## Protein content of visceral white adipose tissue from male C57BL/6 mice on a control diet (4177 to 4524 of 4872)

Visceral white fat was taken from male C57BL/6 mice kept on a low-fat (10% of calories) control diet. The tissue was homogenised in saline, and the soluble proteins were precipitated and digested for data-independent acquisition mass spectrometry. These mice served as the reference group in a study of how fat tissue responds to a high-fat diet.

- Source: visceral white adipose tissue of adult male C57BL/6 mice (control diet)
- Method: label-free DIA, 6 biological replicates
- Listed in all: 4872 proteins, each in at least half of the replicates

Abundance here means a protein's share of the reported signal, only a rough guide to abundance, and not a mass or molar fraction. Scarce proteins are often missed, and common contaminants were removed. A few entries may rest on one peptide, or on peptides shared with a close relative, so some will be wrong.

rank	gene name	abundance (ppm)	found in
4177	Syne1	8.7	6/6
4178	Golga3	8.6	6/6
4179	Larp1	8.6	6/6
4180	Dtx3l	8.6	6/6
4181	Ttyh2	8.6	3/6
4182	Map3k6	8.6	6/6
4183	Apobr	8.6	3/6
4184	Nudt14	8.6	3/6
4185	Icmt	8.6	5/6
4186	Ankle2	8.6	6/6
4187	Ciapin1	8.6	5/6
4188	Bysl	8.5	4/6
4189	Mycbp2	8.5	6/6
4190	Inppl1	8.5	6/6
4191	Vrk1	8.5	6/6
4192	Tstd3	8.5	4/6
4193	Jmjd7	8.5	5/6
4194	Ankrd44	8.5	6/6
4195	Mrpl38	8.5	6/6
4196	Hk3	8.5	4/6
4197	Ifih1	8.5	3/6
4198	Stam	8.5	4/6
4199	P01665	8.5	4/6
4200	Lrch1	8.5	4/6
4201	Txnrd3	8.4	5/6
4202	Exosc7	8.4	3/6
4203	Vasn	8.4	6/6
4204	Trim47	8.4	6/6
4205	Smap	8.4	4/6
4206	Cog2	8.4	6/6
4207	Trim21	8.4	4/6
4208	Alox5	8.4	5/6
4209	Ablim2	8.4	6/6
4210	Exosc4	8.4	5/6
4211	Fdx2	8.4	3/6
4212	Rogdi	8.4	4/6
4213	Napsa	8.4	3/6
4214	Stmn1	8.3	6/6
4215	Washc4	8.3	6/6
4216	Pkn2	8.3	6/6
4217	Crtc3	8.3	4/6
4218	Yars2	8.3	6/6
4219	Mboat7	8.3	4/6
4220	Retnla	8.3	4/6
4221	Neo1	8.3	6/6
4222	Tra2a	8.2	4/6
4223	Npr1	8.2	5/6
4224	Arid1b	8.2	4/6
4225	Pex6	8.2	5/6
4226	Edf1	8.2	4/6
4227	P10404	8.2	6/6
4228	Coro2b	8.2	4/6
4229	Antxr2	8.2	5/6
4230	Creld2	8.2	4/6
4231	Jag1	8.2	6/6
4232	Abcd1	8.1	5/6
4233	Pds5b	8.1	6/6
4234	Pex11b	8.1	5/6
4235	Zfyve21	8.1	4/6
4236	Nat8l	8.1	6/6
4237	Nup133	8.1	6/6
4238	Matk	8.1	3/6
4239	Cd180	8.1	5/6
4240	Ugt2a3	8.1	4/6
4241	Micu1	8.1	4/6
4242	Plrg1	8.1	4/6
4243	Hbs1l	8.1	4/6
4244	Rhbdf1	8	5/6
4245	Lrrc17	8	3/6
4246	Znf326	8	4/6
4247	Sel1l	8	6/6
4248	Plekha2	8	5/6
4249	Papola	8	6/6
4250	Klhdc4	8	6/6
4251	Bcar3	8	3/6
4252	Atpaf1	8	5/6
4253	Tbc1d1	8	6/6
4254	Acsm5	8	5/6
4255	Zfr	8	5/6
4256	P01728	8	5/6
4257	Bcr	8	4/6
4258	Xrcc5	8	3/6
4259	Slc7a10	8	6/6
4260	Fmnl1	8	3/6
4261	Hsd17b2	8	5/6
4262	Sgpp1	8	4/6
4263	Ppp4c	8	6/6
4264	Clmp	8	4/6
4265	Bcar1	7.9	6/6
4266	Dock2	7.9	6/6
4267	Ncbp1	7.9	6/6
4268	Rb1cc1	7.9	6/6
4269	Prkag1	7.9	5/6
4270	Ppp2r5b	7.9	4/6
4271	Tmem186	7.8	4/6
4272	Eef1e1	7.8	5/6
4273	Siae	7.8	4/6
4274	Gosr2	7.8	5/6
4275	Sbf1	7.8	6/6
4276	Mff	7.8	5/6
4277	Tbk1	7.8	5/6
4278	Isoc2b	7.7	6/6
4279	Yy1	7.7	6/6
4280	Safb2	7.7	3/6
4281	Mapkapk2	7.7	4/6
4282	Washc2	7.7	4/6
4283	Tmem143	7.6	5/6
4284	H2ax	7.6	6/6
4285	Taf8	7.6	6/6
4286	Trim56	7.6	4/6
4287	Csnk1g1	7.6	4/6
4288	Ubap2	7.6	4/6
4289	Rbp7	7.6	6/6
4290	Nop2	7.6	6/6
4291	Homer3	7.6	4/6
4292	Nudt21	7.6	5/6
4293	Zc3h4	7.6	3/6
4294	Vldlr	7.6	6/6
4295	Mfsd3	7.6	5/6
4296	S100a16	7.5	4/6
4297	Sympk	7.5	6/6
4298	Ca13	7.5	3/6
4299	Epm2aip1	7.5	5/6
4300	Myo1e	7.5	6/6
4301	Tnfaip8	7.5	6/6
4302	Axl	7.5	3/6
4303	Lig3	7.5	3/6
4304	Focad	7.5	6/6
4305	Grwd1	7.4	4/6
4306	Rabep1	7.4	5/6
4307	Toe1	7.4	4/6
4308	Ptprm	7.4	3/6
4309	Inpp5b	7.4	5/6
4310	Gabpa	7.4	6/6
4311	Lipt1	7.4	4/6
4312	Cask	7.4	6/6
4313	Hdac4	7.4	4/6
4314	Ces5a	7.4	6/6
4315	Tes	7.4	6/6
4316	Paxx	7.4	3/6
4317	Selp	7.4	3/6
4318	Cyp2s1	7.4	6/6
4319	Top3b	7.3	4/6
4320	Gimap8	7.3	6/6
4321	Brcc3	7.3	6/6
4322	Arl5a	7.3	4/6
4323	Ankzf1	7.3	4/6
4324	Manf	7.3	3/6
4325	Hdac6	7.3	6/6
4326	Pgm2l1	7.2	5/6
4327	Dohh	7.2	6/6
4328	Nup85	7.2	6/6
4329	Slain2	7.2	5/6
4330	Arfgap3	7.2	6/6
4331	Nubpl	7.2	4/6
4332	Pin4	7.2	4/6
4333	Idua	7.2	6/6
4334	Snrpc	7.2	3/6
4335	Acsl3	7.2	3/6
4336	Exosc1	7.2	5/6
4337	Zc3h13	7.2	4/6
4338	Ctdp1	7.2	5/6
4339	Slc35b1	7.1	5/6
4340	Atp11c	7.1	4/6
4341	Naa30	7.1	3/6
4342	Ralgapa2	7.1	5/6
4343	Rpp25l	7.1	4/6
4344	Far1	7.1	5/6
4345	Pik3c2a	7.1	5/6
4346	Nipa1	7.1	4/6
4347	Sh3d19	7.1	3/6
4348	Cers5	7.1	6/6
4349	Ttc1	7.1	3/6
4350	Rbm12	7	3/6
4351	Pbrm1	7	5/6
4352	Dus3l	7	6/6
4353	Optn	7	5/6
4354	Acsm3	7	5/6
4355	Sytl4	7	4/6
4356	Chmp5	7	4/6
4357	Pcm1	7	6/6
4358	Cwf19l1	7	5/6
4359	Ctrb1	7	3/6
4360	Parvb	7	6/6
4361	Sh2b1	7	4/6
4362	Pipox	6.9	3/6
4363	Golga4	6.9	5/6
4364	Fblim1	6.9	5/6
4365	Fndc3a	6.9	5/6
4366	Ctbs	6.9	3/6
4367	Fxr1	6.9	5/6
4368	B4galt7	6.9	6/6
4369	Abca8b	6.9	3/6
4370	Entpd5	6.9	6/6
4371	Wdr7	6.9	6/6
4372	Pdcl	6.9	4/6
4373	Smpdl3b	6.8	3/6
4374	Alkbh6	6.8	3/6
4375	Slc12a7	6.8	5/6
4376	Zfyve16	6.8	5/6
4377	Mtmr12	6.8	5/6
4378	P4ha2	6.8	4/6
4379	Fbxo21	6.8	6/6
4380	Tmem87b	6.8	5/6
4381	Timm10b	6.8	3/6
4382	Apbb2	6.8	6/6
4383	Zc3h15	6.8	5/6
4384	Cdc123	6.7	6/6
4385	Sec14l4	6.7	5/6
4386	S100a8	6.7	5/6
4387	Ikbkg	6.7	4/6
4388	Spg11	6.7	6/6
4389	Rftn1	6.7	4/6
4390	Prkag2	6.7	6/6
4391	Gnpnat1	6.6	6/6
4392	Rgs19	6.6	3/6
4393	Seh1l	6.6	5/6
4394	Cog8	6.6	4/6
4395	Nudt13	6.6	5/6
4396	Stat5b	6.6	5/6
4397	Ddhd1	6.6	4/6
4398	Tpst2	6.5	3/6
4399	Ascc3	6.5	6/6
4400	Tmem70	6.5	4/6
4401	Ttc5	6.5	4/6
4402	Mtm1	6.5	5/6
4403	Nup88	6.5	3/6
4404	Gmpr	6.5	4/6
4405	Prps2	6.5	4/6
4406	Smarcb1	6.5	4/6
4407	Mtmr6	6.5	5/6
4408	Bclaf1	6.5	4/6
4409	Sars2	6.4	5/6
4410	Snx7	6.4	3/6
4411	Akap8	6.4	3/6
4412	Carnmt1	6.4	3/6
4413	Pycard	6.4	6/6
4414	Ldb3	6.4	6/6
4415	Fbxl4	6.4	3/6
4416	Dhx30	6.4	3/6
4417	Cbfb	6.4	3/6
4418	Nceh1	6.4	4/6
4419	Ndufv3	6.4	4/6
4420	Csnk1g3	6.3	4/6
4421	Snapin	6.3	4/6
4422	Pih1d1	6.3	3/6
4423	Reps1	6.3	4/6
4424	Bin2	6.3	4/6
4425	Ints2	6.3	4/6
4426	P18528	6.3	4/6
4427	Washc1	6.3	4/6
4428	Hlcs	6.3	3/6
4429	Rps15	6.3	3/6
4430	Msto1	6.3	3/6
4431	Sdcbp	6.2	6/6
4432	Nt5c3b	6.2	3/6
4433	Mocs1	6.2	4/6
4434	Mrrf	6.2	3/6
4435	Smpd3	6.2	4/6
4436	Ppp6r1	6.2	6/6
4437	Rbms2	6.2	4/6
4438	Ggh	6.2	3/6
4439	Mrps2	6.1	4/6
4440	Cherp	6.1	4/6
4441	Rps6ka5	6.1	4/6
4442	Was	6.1	5/6
4443	Pik3ap1	6.1	3/6
4444	Rtn4ip1	6.1	3/6
4445	Sil1	6.1	6/6
4446	Rabgef1	6.1	5/6
4447	Nhlrc3	6	5/6
4448	Mon1a	6	6/6
4449	Scrn3	6	6/6
4450	Nmnat3	6	4/6
4451	Pdia5	6	5/6
4452	Ttc4	6	4/6
4453	Rilpl1	6	6/6
4454	Naa10	5.9	3/6
4455	Septin5	5.9	3/6
4456	Mars2	5.9	4/6
4457	C2cd2	5.9	3/6
4458	Rpl39	5.9	3/6
4459	P01750	5.9	4/6
4460	Dlgap4	5.9	4/6
4461	P01631	5.9	3/6
4462	Vps50	5.9	5/6
4463	Gpc1	5.8	3/6
4464	Vil1	5.8	3/6
4465	Pde6d	5.8	5/6
4466	Myo5a	5.8	4/6
4467	Sulf2	5.8	6/6
4468	Vcam1	5.8	5/6
4469	Ptpn18	5.8	6/6
4470	Dcaf7	5.8	3/6
4471	RO60	5.8	5/6
4472	Ubl3	5.8	3/6
4473	Ppip5k2	5.7	4/6
4474	Ssc5d	5.7	4/6
4475	Stn1	5.7	5/6
4476	Ighv3-6	5.7	4/6
4477	Commd5	5.7	3/6
4478	Ctdspl	5.7	4/6
4479	Lox	5.7	5/6
4480	Atp11a	5.7	3/6
4481	Cdo1	5.7	4/6
4482	Adam9	5.6	4/6
4483	Hmcn2	5.6	4/6
4484	Otulinl	5.6	3/6
4485	P4ha1	5.6	4/6
4486	F9	5.6	3/6
4487	Ftcd	5.6	3/6
4488	Nup50	5.6	3/6
4489	Igfbp3	5.5	6/6
4490	Ppcs	5.5	4/6
4491	Bcs1l	5.5	6/6
4492	Pfdn6	5.5	3/6
4493	Grtp1	5.5	4/6
4494	Golga5	5.5	6/6
4495	Nudt9	5.5	3/6
4496	Apoc2	5.5	3/6
4497	Aldh1a3	5.4	5/6
4498	Fip1l1	5.4	3/6
4499	Mpv17	5.4	6/6
4500	Otud4	5.4	6/6
4501	Cln5	5.4	4/6
4502	S100a1	5.4	6/6
4503	Kiaa2013	5.4	4/6
4504	Arhgap35	5.4	5/6
4505	Grb10	5.4	4/6
4506	Tmcc3	5.3	3/6
4507	Aagab	5.3	6/6
4508	Pisd	5.3	5/6
4509	Prkd2	5.3	5/6
4510	Prpf31	5.3	4/6
4511	Xrcc1	5.3	3/6
4512	Phkg1	5.3	3/6
4513	Ptdss1	5.3	4/6
4514	Tax1bp1	5.3	3/6
4515	Spart	5.3	6/6
4516	Tmem214	5.2	4/6
4517	Prorsd1	5.2	4/6
4518	Cyp2b10	5.2	5/6
4519	Septin6	5.2	6/6
4520	Elp4	5.2	5/6
4521	Nxf1	5.2	4/6
4522	Acbd6	5.2	3/6
4523	Mcl1	5.2	4/6
4524	Cd59a	5.2	5/6